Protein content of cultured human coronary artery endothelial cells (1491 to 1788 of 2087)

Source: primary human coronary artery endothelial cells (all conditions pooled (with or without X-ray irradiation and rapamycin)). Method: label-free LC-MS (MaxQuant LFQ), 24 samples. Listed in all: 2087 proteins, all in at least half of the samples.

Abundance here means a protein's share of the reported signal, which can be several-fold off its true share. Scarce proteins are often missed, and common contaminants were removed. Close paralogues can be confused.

rank	symbol	name	amount (ppm)
1491	CRAT	Carnitine O-acetyltransferase	67
1492	RUFY1	RUN and FYVE domain-containing protein 1	67
1493	SDCBP	Syntenin-1	67
1494	SQSTM1	Sequestosome-1	66
1495	TOM1L2	TOM1-like protein 2	66
1496	NRP1	Neuropilin-1	66
1497	TP53BP1	TP53-binding protein 1	66
1498	EDC4	Enhancer of mRNA-decapping protein 4	66
1499	ABCD3	ATP-binding cassette sub-family D member 3	65
1500	UFL1	E3 UFM1-protein ligase 1	65
1501	DST	Dystonin	65
1502	SNTB2	Beta-2-syntrophin	65
1503	NUDCD1	NudC domain-containing protein 1	65
1504	PITPNA	Phosphatidylinositol transfer protein alpha isoform	65
1505	HIBCH	3-hydroxyisobutyryl-CoA hydrolase, mitochondrial	65
1506	TNKS1BP1	182 kDa tankyrase-1-binding protein	65
1507	RETSAT	All-trans-retinol 13,14-reductase	65
1508	MRPL37	Large ribosomal subunit protein mL37	65
1509	MAN2A1	Alpha-mannosidase 2	65
1510	SPART	Spartin	65
1511	GLRX5	Glutaredoxin-related protein 5, mitochondrial	65
1512	RAB3B	Ras-related protein Rab-3B	65
1513	PAFAH1B3	Platelet-activating factor acetylhydrolase IB subunit alpha1	65
1514	PIR	Pirin	65
1515	PLCG1	1-phosphatidylinositol 4,5-bisphosphate phosphodiesterase gamma-1	65
1516	ATP2B4	Plasma membrane calcium-transporting ATPase 4	64
1517	COPG2	Coatomer subunit gamma-2	64
1518	CYRIB	CYFIP-related Rac1 interactor B	64
1519	DLG1	Disks large homolog 1	64
1520	DCTN4	Dynactin subunit 4	64
1521	SRPRB	Signal recognition particle receptor subunit beta	64
1522	STRN	Striatin	64
1523	EXOC2	Exocyst complex component 2	64
1524	CKAP5	Cytoskeleton-associated protein 5	64
1525	IPO9	Importin-9	63
1526	NDUFS8	NADH dehydrogenase [ubiquinone] iron-sulfur protein 8, mitochondrial	63
1527	ESYT2	Extended synaptotagmin-2	63
1528	VDAC3	Non-selective voltage-gated ion channel VDAC3	63
1529	AGK	Acylglycerol kinase, mitochondrial	63
1530	SRSF11	Serine/arginine-rich splicing factor 11	63
1531	SEC16A	Protein transport protein Sec16A	62
1532	HGS	Hepatocyte growth factor-regulated tyrosine kinase substrate	62
1533	BRIX1	Ribosome biogenesis protein BRX1 homolog	62
1534	RAD50	DNA repair protein RAD50	62
1535	GFM1	Elongation factor G, mitochondrial	62
1536	NOS3	Nitric oxide synthase 3	62
1537	LRRC47	Leucine-rich repeat-containing protein 47	62
1538	MYO9B	Unconventional myosin-IXb	62
1539	SEC63	Translocation protein SEC63 homolog	62
1540	SNX12	Sorting nexin-12	62
1541	XRN2	5'-3' exoribonuclease 2	62
1542	TMX1	Thioredoxin-related transmembrane protein 1	61
1543	MMP14	Matrix metalloproteinase-14	61
1544	CSTF1	Cleavage stimulation factor subunit 1	61
1545	ENAH	Protein enabled homolog	61
1546	TKFC	Triokinase/FMN cyclase	61
1547	PODXL	Podocalyxin	61
1548	RBM25	RNA-binding protein 25	61
1549	PDLIM3	PDZ and LIM domain protein 3	61
1550	RAB5A	Ras-related protein Rab-5A	61
1551	GABARAPL1/GABARAP	Gamma-aminobutyric acid receptor-associated protein-like 1	60
1552	CUL4A	Cullin-4A	60
1553	ALDH4A1	Delta-1-pyrroline-5-carboxylate dehydrogenase, mitochondrial	60
1554	FUCA1	Tissue alpha-L-fucosidase	60
1555	NUP133	Nuclear pore complex protein Nup133	60
1556	MRPL49	Large ribosomal subunit protein mL49	60
1557	MLEC	Malectin	60
1558	UFD1	Ubiquitin recognition factor in ER-associated degradation protein 1	60
1559	NBAS	NBAS subunit of NRZ tethering complex	60
1560	PDP1	[Pyruvate dehydrogenase [acetyl-transferring]]-phosphatase 1, mitochondrial	60
1561	SDHB	Succinate dehydrogenase [ubiquinone] iron-sulfur subunit, mitochondrial	60
1562	SKIC2	Superkiller complex protein 2	59
1563	AASS	Alpha-aminoadipic semialdehyde synthase, mitochondrial	59
1564	NUP205	Nuclear pore complex protein Nup205	59
1565	MEMO1	Protein MEMO1	59
1566	CASP4	Caspase-4	59
1567	MAN2B2	Epididymis-specific alpha-mannosidase	59
1568	TRIP10	Cdc42-interacting protein 4	59
1569	HMGB3	High mobility group protein B3	59
1570	BZW2	eIF5-mimic protein 1	59
1571	CCDC47	PAT complex subunit CCDC47	59
1572	SKIC3	Superkiller complex protein 3	59
1573	RELA	Transcription factor p65	59
1574	DDX19A/DDX19B	ATP-dependent RNA helicase DDX19A	59
1575	VPS4B	Vacuolar protein sorting-associated protein 4B	59
1576	GBF1	Golgi-specific brefeldin A-resistance guanine nucleotide exchange factor 1	58
1577	ITPA	Inosine triphosphate pyrophosphatase	58
1578	TES	Testin	58
1579	RPA1	Replication protein A 70 kDa DNA-binding subunit	58
1580	GIMAP1	GTPase IMAP family member 1	58
1581	MRPL46	Large ribosomal subunit protein mL46	58
1582	NDUFA8	NADH dehydrogenase [ubiquinone] 1 alpha subcomplex subunit 8	58
1583	LRPAP1	Alpha-2-macroglobulin receptor-associated protein	58
1584	EPS15L1	Epidermal growth factor receptor substrate 15-like 1	58
1585	PRPF4	U4/U6 small nuclear ribonucleoprotein Prp4	58
1586	CIAPIN1	Anamorsin	57
1587	ARMT1	Damage-control phosphatase ARMT1	57
1588	LXN	Latexin	57
1589	EIF2A	Eukaryotic translation initiation factor 2A	57
1590	SMPD1	Sphingomyelin phosphodiesterase	56
1591	MPRIP	Myosin phosphatase Rho-interacting protein	56
1592	ERLEC1	Endoplasmic reticulum lectin 1	56
1593	DHX29	ATP-dependent RNA helicase DHX29	56
1594	ACTR10	Actin-related protein 10	56
1595	FLOT1	Flotillin-1	56
1596	COMMD9	COMM domain-containing protein 9	56
1597	SNX9	Sorting nexin-9	56
1598	PDS5A	Sister chromatid cohesion protein PDS5 homolog A	56
1599	COPS7B	COP9 signalosome complex subunit 7b	55
1600	LARP1	La-related protein 1	55
1601	DIAPH1	Protein diaphanous homolog 1	55
1602	TPP2	Tripeptidyl-peptidase 2	55
1603	SPAG9	C-Jun-amino-terminal kinase-interacting protein 4	55
1604	ADK	Adenosine kinase	55
1605	NUP93	Nuclear pore complex protein Nup93	55
1606	STT3B	Dolichyl-diphosphooligosaccharide--protein glycosyltransferase subunit STT3B	55
1607	PPM1G	Protein phosphatase 1G	55
1608	MRPL50	Large ribosomal subunit protein mL50	55
1609	ATP6V0D1	V-type proton ATPase subunit d 1	55
1610	MRPL4	Large ribosomal subunit protein uL4m	55
1611	FUCA2	Plasma alpha-L-fucosidase	55
1612	SMARCA5	SWI/SNF-related matrix-associated actin-dependent regulator of chromatin subfamily A member 5	55
1613	SACS	Sacsin	54
1614	GNB4	Guanine nucleotide-binding protein subunit beta-4	54
1615	RAD23A	UV excision repair protein RAD23 homolog A	54
1616	CHORDC1	Cysteine and histidine-rich domain-containing protein 1	54
1617	DCTN3	Dynactin subunit 3	54
1618	CASP3	Caspase-3	54
1619	EML3	Echinoderm microtubule-associated protein-like 3	54
1620	DDRGK1	DDRGK domain-containing protein 1	54
1621	HCLS1	Hematopoietic lineage cell-specific protein	54
1622	DR1	Protein Dr1	54
1623	BCR	Breakpoint cluster region protein	54
1624	PLCB3	1-phosphatidylinositol 4,5-bisphosphate phosphodiesterase beta-3	53
1625	AP1M1	AP-1 complex subunit mu-1	53
1626	PRKAA1	5'-AMP-activated protein kinase catalytic subunit alpha-1	53
1627	TOR4A	Torsin-4A	53
1628	RHOG	Rho-related GTP-binding protein RhoG	53
1629	THRAP3	Thyroid hormone receptor-associated protein 3	53
1630	SMC3	Structural maintenance of chromosomes protein 3	53
1631	CPT2	Carnitine O-palmitoyltransferase 2, mitochondrial	53
1632	NT5E	5'-nucleotidase	53
1633	GSS	Glutathione synthetase	53
1634	LUC7L3	Luc7-like protein 3	52
1635	SNX2	Sorting nexin-2	52
1636	IAH1	Isoamyl acetate-hydrolyzing esterase 1 homolog	52
1637	RIC8A	Chaperone Ric-8A	52
1638	POLR2E	DNA-directed RNA polymerases I, II, and III subunit RPABC1	52
1639	ZMPSTE24	CAAX prenyl protease 1 homolog	52
1640	CUL5	Cullin-5	52
1641	EXOC4	Exocyst complex component 4	51
1642	FADD	FAS-associated death domain protein	51
1643	MYO1E	Unconventional myosin-Ie	51
1644	SSRP1	FACT complex subunit SSRP1	51
1645	SVIL	Supervillin	51
1646	LOXL2	Lysyl oxidase homolog 2	51
1647	USP10	Ubiquitin carboxyl-terminal hydrolase 10	51
1648	RPRD1B	Regulation of nuclear pre-mRNA domain-containing protein 1B	51
1649	PYGL	Glycogen phosphorylase, liver form	51
1650	HCCS	Holocytochrome c-type synthase	51
1651	CUL3	Cullin-3	50
1652	TIMM50	Mitochondrial import inner membrane translocase subunit TIM50	50
1653	NDUFS2	NADH dehydrogenase [ubiquinone] iron-sulfur protein 2, mitochondrial	50
1654	PGM1	Phosphoglucomutase-1	50
1655	C12orf57	Protein C10	50
1656	EPS15	Epidermal growth factor receptor substrate 15	50
1657	CTNNBL1	Beta-catenin-like protein 1	50
1658	LSM3	U6 snRNA-associated Sm-like protein LSm3	50
1659	XPOT	Exportin-T	50
1660	HYPK	Huntingtin-interacting protein K	50
1661	ELAC2	Zinc phosphodiesterase ELAC protein 2	50
1662	NAT10	RNA cytidine acetyltransferase	50
1663	CAMK2G	Calcium/calmodulin-dependent protein kinase type II subunit gamma	50
1664	VTA1	Vacuolar protein sorting-associated protein VTA1 homolog	50
1665	CCAR1	Cell division cycle and apoptosis regulator protein 1	49
1666	VAC14	Protein VAC14 homolog	49
1667	VPS13C	Intermembrane lipid transfer protein VPS13C	49
1668	ABHD14B	Putative protein-lysine deacylase ABHD14B	49
1669	TOP2B	DNA topoisomerase 2-beta	49
1670	NAPRT	Nicotinate phosphoribosyltransferase	49
1671	FN3KRP	Ketosamine-3-kinase	49
1672	NAGLU	Alpha-N-acetylglucosaminidase	49
1673	ARHGAP29	Rho GTPase-activating protein 29	48
1674	AP3S1	AP-3 complex subunit sigma-1	48
1675	B3GLCT	Beta-1,3-glucosyltransferase	48
1676	DFFA	DNA fragmentation factor subunit alpha	48
1677	SRRT	Serrate RNA effector molecule homolog	48
1678	ACAT2	Acetyl-CoA acetyltransferase, cytosolic	48
1679	ROCK2	Rho-associated protein kinase 2	48
1680	ZNF326	DBIRD complex subunit ZNF326	48
1681	DCTD	Deoxycytidylate deaminase	48
1682	SACM1L	Phosphatidylinositol-3-phosphatase SAC1	47
1683	ADA	Adenosine deaminase	47
1684	ITGB5	Integrin beta-5	47
1685	RAB11FIP5	Rab11 family-interacting protein 5	47
1686	EIF2B3	Translation initiation factor eIF2B subunit gamma	47
1687	GTF2I	General transcription factor II-I	47
1688	GMPPB	Mannose-1-phosphate guanylyltransferase catalytic subunit beta	47
1689	RAE1	mRNA export factor RAE1	47
1690	CCDC6	Coiled-coil domain-containing protein 6	47
1691	ACE	Angiotensin-converting enzyme	47
1692	TMEM43	Transmembrane protein 43	47
1693	DBT	Lipoamide acyltransferase component of branched-chain alpha-keto acid dehydrogenase complex, mitochondrial	47
1694	SRGAP2B	SLIT-ROBO Rho GTPase-activating protein 2B	46
1695	AIP	AH receptor-interacting protein	46
1696	PAPSS1	Bifunctional 3'-phosphoadenosine 5'-phosphosulfate synthase 1	46
1697	SMC1A	Structural maintenance of chromosomes protein 1A	46
1698	UNC45A	Protein unc-45 homolog A	46
1699	ARFGEF1	Brefeldin A-inhibited guanine nucleotide-exchange protein 1	46
1700	PFN2	Profilin	46
1701	MAGED2	Melanoma-associated antigen D2	46
1702	PLIN2	Perilipin-2	46
1703	FNTA	Protein farnesyltransferase/geranylgeranyltransferase type-1 subunit alpha	46
1704	WDR26	WD repeat-containing protein 26	45
1705	HNRNPLL	Heterogeneous nuclear ribonucleoprotein L-like	45
1706	CSTF3	Cleavage stimulation factor subunit 3	45
1707	HOMER3	Homer protein homolog 3	45
1708	LNPEP	Leucyl-cystinyl aminopeptidase	45
1709	STAM2	Signal transducing adapter molecule 2	45
1710	CSK	Tyrosine-protein kinase CSK	45
1711	THOC2	THO complex subunit 2	45
1712	THOP1	Thimet oligopeptidase	45
1713	CUL1	Cullin-1	45
1714	PPME1	Protein phosphatase methylesterase 1	45
1715	BCAR1	Breast cancer anti-estrogen resistance protein 1	45
1716	WDR5	WD repeat-containing protein 5	45
1717	AGO2	Protein argonaute-2	44
1718	TUBG1/TUBG2	Tubulin gamma-1 chain	44
1719	DDX42	ATP-dependent RNA helicase DDX42	44
1720	OPTN	Optineurin	44
1721	PLPBP	Pyridoxal phosphate homeostasis protein	44
1722	ITPR3	Inositol 1,4,5-trisphosphate-gated calcium channel ITPR3	44
1723	CLINT1	Clathrin interactor 1	44
1724	ACSF2	Medium-chain acyl-CoA ligase ACSF2, mitochondrial	44
1725	NASP	Nuclear autoantigenic sperm protein	44
1726	MBOAT7	Membrane-bound acylglycerophosphatidylinositol O-acyltransferase MBOAT7	44
1727	FCGRT	IgG receptor FcRn large subunit p51	44
1728	CCDC124	Coiled-coil domain-containing protein 124	44
1729	ABCC1	Multidrug resistance-associated protein 1	43
1730	NDUFA9	NADH dehydrogenase [ubiquinone] 1 alpha subcomplex subunit 9, mitochondrial	43
1731	CD93	Complement component C1q receptor	43
1732	WASF2	Actin-binding protein WASF2	43
1733	QDPR	Dihydropteridine reductase	43
1734	RP2	Protein XRP2	43
1735	NUP43	Nucleoporin Nup43	43
1736	VPS35L	VPS35 endosomal protein-sorting factor-like	43
1737	FAM120A	Constitutive coactivator of PPAR-gamma-like protein 1	43
1738	DENR	Density-regulated protein	43
1739	GMPR2	GMP reductase 2	43
1740	SCAMP3	Secretory carrier-associated membrane protein 3	42
1741	GSTM3	Glutathione S-transferase Mu 3	42
1742	NOL9	Polynucleotide 5'-hydroxyl-kinase NOL9	42
1743	ESM1	Endothelial cell-specific molecule 1	42
1744	CLNS1A	Methylosome subunit pICln	42
1745	PYCARD	Apoptosis-associated speck-like protein containing a CARD	42
1746	AAK1	AP2-associated protein kinase 1	42
1747	POLDIP2	Polymerase delta-interacting protein 2	42
1748	BPNT1	3'(2'),5'-bisphosphate nucleotidase 1	42
1749	ARL2	ADP-ribosylation factor-like protein 2	42
1750	ESAM	Endothelial cell-selective adhesion molecule	42
1751	MIA3	Transport and Golgi organization protein 1 homolog	41
1752	LUC7L2	Putative RNA-binding protein Luc7-like 2	41
1753	BAG6	Large proline-rich protein BAG6	41
1754	WASHC4	WASH complex subunit 4	41
1755	FAM114A2	Protein FAM114A2	41
1756	CLPTM1L	Lipid scramblase CLPTM1L	41
1757	KPNA2	Importin subunit alpha-1	41
1758	SPCS2	Signal peptidase complex subunit 2	41
1759	RAB3GAP1	Rab3 GTPase-activating protein catalytic subunit	41
1760	YES1	Tyrosine-protein kinase Yes	41
1761	OGA	Protein O-GlcNAcase	41
1762	NDUFV1	NADH dehydrogenase [ubiquinone] flavoprotein 1, mitochondrial	41
1763	RAB32	Ras-related protein Rab-32	41
1764	IMPA1	Inositol monophosphatase 1	41
1765	DHRS1	Dehydrogenase/reductase SDR family member 1	41
1766	GSDME	Gasdermin-E	41
1767	SFXN3	Sideroflexin-3	40
1768	DARS2	Aspartate--tRNA ligase, mitochondrial	40
1769	NCBP1	Nuclear cap-binding protein subunit 1	40
1770	ZC3H15	Zinc finger CCCH domain-containing protein 15	40
1771	PABPC4	Polyadenylate-binding protein 4	40
1772	PRAF2	PRA1 family protein 2	40
1773	TCERG1	Transcription elongation regulator 1	40
1774	TOR1A	Torsin-1A	40
1775	DUSP3	Dual specificity protein phosphatase 3	40
1776	MICOS13	MICOS complex subunit MIC13	40
1777	RMDN1	Regulator of microtubule dynamics protein 1	40
1778	LRRC8A	Volume-regulated anion channel subunit LRRC8A	40
1779	SEH1L	Nucleoporin SEH1	40
1780	RRAGA/RRAGB	Ras-related GTP-binding protein A	40
1781	PPOX	Protoporphyrinogen oxidase	40
1782	EXOC3	Exocyst complex component 3	40
1783	UCHL5	Ubiquitin carboxyl-terminal hydrolase isozyme L5	39
1784	BCLAF1	Bcl-2-associated transcription factor 1	39
1785	CSTF2T	Cleavage stimulation factor subunit 2 tau variant	39
1786	PPP2R5D	Serine/threonine-protein phosphatase 2A 56 kDa regulatory subunit delta isoform	39
1787	PPP4R1	Serine/threonine-protein phosphatase 4 regulatory subunit 1	39
1788	PPP4C	Serine/threonine-protein phosphatase 4 catalytic subunit	39